Title: Hordeum vulgare A0A287SUV6 (Uncharacterized protein)

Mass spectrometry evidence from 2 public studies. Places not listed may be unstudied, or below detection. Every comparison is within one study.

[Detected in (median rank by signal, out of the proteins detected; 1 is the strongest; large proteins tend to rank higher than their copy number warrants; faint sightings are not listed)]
shoot	no. 600 of 1800 (1 study)
root	no. 640 of 1900 (1 study)
root tip	no. 970 of 3900 (1 study)

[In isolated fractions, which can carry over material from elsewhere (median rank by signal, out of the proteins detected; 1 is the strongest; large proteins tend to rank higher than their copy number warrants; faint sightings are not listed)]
root tip, chromosome-depleted fraction	no. 1000 of 4200 (1 study)